== Tsga10 (Testis specific 10) in Rattus norvegicus ==

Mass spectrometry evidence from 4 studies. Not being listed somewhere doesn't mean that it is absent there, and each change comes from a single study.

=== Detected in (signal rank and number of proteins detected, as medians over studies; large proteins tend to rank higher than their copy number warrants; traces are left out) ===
- spermatocytes; rank 1400 of 4300 (1 study)
- spermatids; rank 1600 of 4200 (1 study)
- testis; rank 2200 of 4200 (2 studies, 2000 to 2500)
- lung; rank 3100 of 5100 (1 study)

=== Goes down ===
- hippocampus of 8.5-month-old male rats; NHE6 knockout vs wild type: 1.4-fold (n=7)

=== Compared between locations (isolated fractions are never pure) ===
- Rattus norvegicus; testis vs kidney: quantified only in testis (n=4)